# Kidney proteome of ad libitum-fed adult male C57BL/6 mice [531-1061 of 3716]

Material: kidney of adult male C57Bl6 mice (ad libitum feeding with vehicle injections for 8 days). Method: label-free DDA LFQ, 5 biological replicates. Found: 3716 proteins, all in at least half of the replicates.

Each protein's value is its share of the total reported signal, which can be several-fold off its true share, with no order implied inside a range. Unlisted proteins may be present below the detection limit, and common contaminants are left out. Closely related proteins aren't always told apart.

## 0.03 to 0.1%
Symbol	Protein id
Abcg2	Q7TMS5
Acadsb	Q9DBL1
Acot9/Acot10	Q9R0X4
Acsm5	Q8BGA8
Add1	Q9QYC0
Aldh3a2	P47740
Apoa4	P06728
Atox1	O08997
Atp2a2	O55143
Atp6v1c1	Q9Z1G3
Atp6v1d	P57746
Bcat2	O35855
C1qbp	O35658
Cct4	P80315
Ckmt1	P30275
Clint1	Q99KN9
Cmpk1	Q9DBP5
Crat	P47934
Cse1l	Q9ERK4
Ctsd	P18242
Cyp2j5	O54749
Dars1	Q922B2
Dhtkd1	A2ATU0
Dnaja1	P63037
Entpd5	Q9WUZ9
Eprs1	Q8CGC7
Fabp3	P11404
Fga	E9PV24
Glo1	Q9CPU0
Gls	D3Z7P3
Gpx4	O70325
H4c1	P62806
Hdlbp	Q8VDJ3
Hebp1	Q9R257
Hfm1	D3Z4R1
Hnrnpm	Q9D0E1
Hpx	Q91X72
Hsd3b4/Hsd3b5	Q61767
Iqgap1	Q9JKF1
Kgd4	Q9CQX8
Kng1	O08677
Lrba	Q9ESE1
Mtch2	Q791V5
Myh10	Q61879
Myl9	Q9CQ19
Nccrp1	G3X9C2
Ndufb5	Q9CQH3
Ndufs7	Q9DC70
Nfs1	Q9Z1J3
Npm1	Q61937
Paics	Q9DCL9
Picalm	Q7M6Y3
Pitrm1	Q8K411
Pls1	Q3V0K9
Ppp1ca	P62137
Psmd2	Q8VDM4
Rab10	P61027
Rhoa	Q9QUI0
Rpl3	P27659
Rps3a	P97351
Serbp1	Q9CY58
Serpinc1	P32261
Slc25a12	Q8BH59
Susd2	Q9DBX3
Tagln	P37804
Tpmt	O55060
Xpnpep1	Q6P1B1
Ywhag	P61982

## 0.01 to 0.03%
Gene	Protein id
Aacs	Q9D2R0
Aars1	Q8BGQ7
Abhd11	Q8K4F5
Acaa1b	Q8VCH0
Acmsd	Q8R519
Acnat1	A2AKK5
Acot12	Q9DBK0
Acot2	Q9QYR9
Acot4	Q8BWN8
Acp6	Q8BP40
Acsf3	Q3URE1
Acss2	Q9QXG4
Actr2	P61161
Add3	Q9QYB5
Adsl	P54822
Afg3l2	Q8JZQ2
Agrn	A2ASQ1
Ak1	Q9R0Y5
Akr1e2	Q9DCT1
Alad	P10518
Alpl	P09242
Als2	Q920R0
Amt	Q8CFA2
Anp32a	O35381
Anp32b	Q9EST5
Anxa11	P97384
Anxa4	P97429
Anxa7	Q07076
Ap1g1	P22892
Ap2b1	Q9DBG3
Ap2m1	P84091
Apoo	Q9DCZ4
Apool	Q78IK4
Appl2	Q8K3G9
Arcn1	Q5XJY5
Arhgap1	Q5FWK3
Arpc1b	Q9WV32
Arpc3	Q9JM76
Arpc4	P59999
As3mt	Q91WU5
Aspa	Q8R3P0
Aspdh	Q9DCQ2
Atad1	Q9D5T0
Atad3a	Q925I1
Atic	Q9CWJ9
Atp11a	P98197
Atp5mf	P56135
Atp5mg	Q9CPQ8
Atp5mk	Q78IK2
Atp6v0a4	Q920R6
Atp6v0d1	P51863
Atp6v1f	Q9D1K2
Auh	Q9JLZ3
Bcap31	Q61335
Bckdha	P50136
Bckdhb	Q6P3A8
Blmh	Q8R016
Bloc1s5	Q8R015
Blvra	Q9CY64
Blvrb	Q923D2
Bsg	P18572
Ca1	P13634
Ca3	P16015
Cab39l	Q9DB16
Calu	O35887
Cand1	Q6ZQ38
Capn2	O08529
Capza2	P47754
Capzb	P47757
Cbr1	P48758
Cbr4	Q91VT4
Cbs	Q91WT9
Ccdc124	Q9D8X2
Cdc42	P60766
Ces1c	P23953
Cfh	P06909
Cgnl1	Q6AW69
Cgref1	Q8R1U2
Cisd3	B1AR13
Cit	P49025
Clic5	Q8BXK9
Clpx	Q9JHS4
Clta	O08585
Cltb	Q6IRU5
Cltrn	Q9ESG4
Cluh	Q5SW19
Cnn3	Q9DAW9
Cnpy2	Q9QXT0
Col14a1	Q80X19
Col18a1	P39061
Comt	O88587
Copb2	O55029
Copg1	Q9QZE5
Coq8a	Q60936
Coro1b	Q9WUM3
Coro1c	Q9WUM4
Cox17	P56394
Cox7c	P17665
Cp	Q61147
Cpox	P36552
Crip2	Q9DCT8
Cryab	P23927
Csrp2	P97314
Cstb	Q62426
Ctnnb1	Q02248
Ctnnd1	P30999
Ctsa	P16675
Ctsh	P49935
Ctsz	Q9WUU7
Dbnl	Q62418
Dctn1	O08788
Dctn2	Q99KJ8
Ddb1	Q3U1J4
Ddc	O88533
Ddost	O54734
Ddx1	Q91VR5
Ddx39b	Q9Z1N5
Decr2	Q9WV68
Dhfr	P00375
Dhrs1	Q99L04
Dhx9	O70133
Dlg1	Q811D0
Dmtn	Q9WV69
Dnaja2	Q9QYJ0
Dnaja3	Q99M87
Dnm1l	Q8K1M6
Dnm2	P39054
Dnpep	Q9Z2W0
Dync1i2	O88487
Dync1li1	Q8R1Q8
Echdc3	Q9D7J9
Eci2	Q9WUR2
Eci3	Q78JN3
Eef1b	O70251
Ehd3	Q9QXY6
Ehd4	Q9EQP2
Eif1	P48024
Eif2s2	Q99L45
Eif2s3x	Q9Z0N1
Eif3b	Q8JZQ9
Eif3c	Q8R1B4
Eif3i	Q9QZD9
Eif3l	Q8QZY1
Eif4a2	P10630
Eif4b	Q8BGD9
Eif4g1	Q6NZJ6
Elavl1	P70372
Elob	P62869
Enam	O55196
Enpep	P16406
Epb41	P48193
Eps8l2	Q99K30
Erlin2	Q8BFZ9
Erp44	Q9D1Q6
Etfrf1	Q91V16
FAM120A	Q6A0A9
Farsa	Q8C0C7
Farsb	Q9WUA2
Fech	P22315
Fermt2	Q8CIB5
Fgb	Q8K0E8
Fgg	Q8VCM7
Fggy	A2AJL3
Fhl1	P97447
Fis1	Q9CQ92
Fkbp1a	P26883
Fkbp2	P45878
Fkbp3	Q62446
Fmo2	Q8K2I3
Fn1	P11276
Ftl1	P29391
Fxyd2	Q04646
G3bp1	P97855
G3bp2	P97379
Galk1	Q9R0N0
Gas2	P11862
Gc	P21614
Gcat	O88986
Gclm	O09172
Gdi1	P50396
Gfm1	Q8K0D5
Gipc2	Q9Z2H7
Gldc	Q91W43
Glg1	Q61543
Glod4	Q9CPV4
Glrx3	Q9CQM9
Gm2a	Q60648
Gmpr	Q9DCZ1
Gnai2	P08752
Gnb1	P62874
Gng12	Q9DAS9
Gnpda1	O88958
Gphn	Q8BUV3
Grpel1	Q99LP6
Gspt1	Q8R050
Gsta3	P30115
Gstm5	P48774
Gstt3	Q99L20
Hdgf	P51859
Hdhd2	Q3UGR5
Hist1h2ap/Hist1h2ao/Hist1h2an/…	C0HKE9
Hmgcs1	Q8JZK9
Hnrnpa0	Q9CX86
Hnrnpab	Q99020
Hnrnpc	Q9Z204
Hnrnpd	Q60668
Hnrnph1	O35737
Hnrnpul2	Q00PI9
Hsd17b11	Q9EQ06
Hsd17b8	P50171
Hsdl2	Q2TPA8
Hspa1a	Q61696
Hyou1	Q9JKR6
Iah1	Q9DB29
Iars1	Q8BU30
Ide	Q9JHR7
Ighm	P01872
Igkc	P01837
Ilk	O55222
Khsrp	Q3U0V1
Kif5b	Q61768
Kmo	Q91WN4
Kpnb1	P70168
Krt18	P05784
Krt7	Q9DCV7
Kyat1	Q8BTY1
Kyat3	Q71RI9
L2hgdh	Q91YP0
Lactb	Q9EP89
Lad1	P57016
Lgmn	O89017
Lima1	Q9ERG0
Lin7c	O88952
Lmnb1	P14733
Lmnb2	P21619
Lpp	Q8BFW7
Lypla1	P97823
Lyplal1	Q3UFF7
Lyz2	P08905
Macf1	Q9QXZ0
Macroh2a1	Q9QZQ8
Mat2a	Q3THS6
Matr3	Q8K310
Mecr	Q9DCS3
Mettl26	Q9DCS2
Mlec	Q6ZQI3
Mlycd	Q99J39
Mme	Q61391
Mpc1	P63030
Mpc2	Q9D023
Mpst	Q99J99
Mrpl12	Q9DB15
Mtnd4	P03911
Mtnd5	P03921
Mtpn	P62774
Mtx2	O88441
Myh14	Q6URW6
Mylk	Q6PDN3
Myo18a	Q9JMH9
Naca	Q60817
Nadk2	Q8C5H8
Napa	Q9DB05
Naxd	Q9CZ42
Naxe	Q8K4Z3
Ndufa11	Q9D8B4
Ndufa13	Q9ERS2
Ndufa2	Q9CQ75
Ndufa7	Q9Z1P6
Ndufab1	Q9CR21
Ndufb1	P0DN34
Ndufb11	O09111
Ndufb3	Q9CQZ6
Ndufb4	Q9CQC7
Ndufb6	Q3UIU2
Ndufb7	Q9CR61
Ndufb8	Q9D6J5
Ndufb9	Q9CQJ8
Ndufs8	Q8K3J1
Ndufv3	Q8BK30
Nherf2	Q9JHL1
Niban2	Q8R1F1
Nid1	P10493
Nid2	O88322
Nono	Q99K48
Npepps	Q11011
Nqo1	Q64669
Nsf	P46460
Nsfl1c	Q9CZ44
Nucb1	Q02819
Nudt12	Q9DCN1
Numa1	E9Q7G0
Otub1	Q7TQI3
Pa2g4	P50580
Pacsin2	Q9WVE8
Pafah1b1	P63005
Pcbp2	Q61990
Pdhx	Q8BKZ9
Pdia6	Q922R8
Pdk3	Q922H2
Pdlim5	Q8CI51
Pdxk	Q8K183
Pgls	Q9CQ60
Pgm3	Q9CYR6
Plaa	P27612
Plec	Q9QXS1
Plg	P20918
Plpbp	Q9Z2Y8
Pmpca	Q9DC61
Poldip2	Q91VA6
Por	P37040
Ppa1	Q9D819
Ppp1r1a	Q9ERT9
Ppp2cb	P62715
Prdx4	O08807
Prkcsh	O08795
Psma1	Q9R1P4
Psma2	P49722
Psma3	O70435
Psma5	Q9Z2U1
Psma6	Q9QUM9
Psma7	Q9Z2U0
Psmb1	O09061
Psmb5	O55234
Psmb6	Q60692
Psmc2	P46471
Psmc3	O88685
Psmc4	P54775
Psmc5	P62196
Psmc6	P62334
Psmd1	Q3TXS7
Psmd11	Q8BG32
Psmd13	Q9WVJ2
Psmd3	P14685
Psmd6	Q99JI4
Psme1	P97371
Ptges2	Q8BWM0
Ptges3	Q9R0Q7
Ptgr2	Q8VDQ1
Ptgr3	Q8BGC4
Ptpn13	Q64512
Pygb	Q8CI94
Qars1	Q8BML9
Qprt	Q91X91
Rab2a	P53994
Rab5c	P35278
Rab7a	P51150
Rab8a	P55258
Rac1/Rac2	P63001
Ran	P62827
Ranbp2	Q9ERU9
Rap1b	Q99JI6
Rbbp4	Q60972
Rbbp7	Q60973
Rbm47	Q91WT8
Ren1/Ren2	P06281
Rpl10a	P53026
Rpl11	Q9CXW4
Rpl13	P47963
Rpl15	Q9CZM2
Rpl17	Q9CPR4
Rpl23a	P62751
Rpl27	P61358
Rpl30	P62889
Rpl6	P47911
Rpl7a	P12970
Rpl8	P62918
Rpl9	P51410
Rpn2	Q9DBG6
Rps10	P63325
Rps11	P62281
Rps12	P63323
Rps14	P62264
Rps15	P62843
Rps15a	P62245
Rps17	P63276
Rps18	P62270
Rps20	P60867
Rps26	P62855
Rps28	P62858
Rps4x	P62702
Rps6	P62754
Rps8	P62242
Rrbp1	Q99PL5
Rsu1	Q01730
Rtcb	Q99LF4
Rtn4ip1	Q924D0
S100a11	P50543
Samm50	Q8BGH2
Sars1	P26638
Scin	Q60604
Scly	Q9JLI6
Scpep1	Q920A5
Sdr39u1	Q5M8N4
Sephs2	P97364
Septin11	Q8C1B7
Septin2	P42208
Septin7	O55131
Septin9	Q80UG5
Serpina1b	P22599
Serpina1e	Q00898
Serpinh1	P19324
Set	Q9EQU5
Setdb1	O88974
Sfxn3	Q91V61
Shmt1	P50431
Skp1	Q9WTX5
Slc12a1	P55014
Slc22a12	Q8CFZ5
Slc25a1	Q8JZU2
Slc34a1	Q60825
Slc3a2	P10852
Slc5a2	Q923I7
Slc5a8	Q8BYF6
Slirp	Q9D8T7
Smpdl3a	P70158
Snrnp200	Q6P4T2
Sntb2	Q61235
Snx1	Q9WV80
Snx2	Q9CWK8
Snx3	O70492
Snx6	Q6P8X1
Sod3	O09164
Sptb	P15508
Srsf1	Q6PDM2
St13	Q99L47
Stxbp2	Q64324
Sugct	Q7TNE1
Sult1c2	Q9D939
Tardbp	Q921F2
Thrap3	Q569Z6
Timm13	P62075
Timm44	O35857
Timm50	Q9D880
Timm9	Q9WV98
Tjp1	P39447
Tln2	Q71LX4
Tpk1	Q9R0M5
Tpm1	P58771
Tpp1	O89023
Tpr	F6ZDS4
Tpt1	P63028
Ttc38	A3KMP2
Ttr	P07309
Tubb2b	Q9CWF2
Tubb5	P99024
Twf1	Q91YR1
Txndc17	Q9CQM5
Txnl1	Q8CDN6
Txnrd1	Q9JMH6
Uap1l1	Q3TW96
Ube2l3	P68037
Ube2n	P61089
Uchl3	Q9JKB1
Umod	Q91X17
Upf1	Q9EPU0
Uroc1	Q8VC12
Uso1	Q9Z1Z0
Usp5	P56399
Vamp8	O70404
Vars1	Q9Z1Q9
Vdac3	Q60931
Vps29	Q9QZ88
Vwa5a	Q99KC8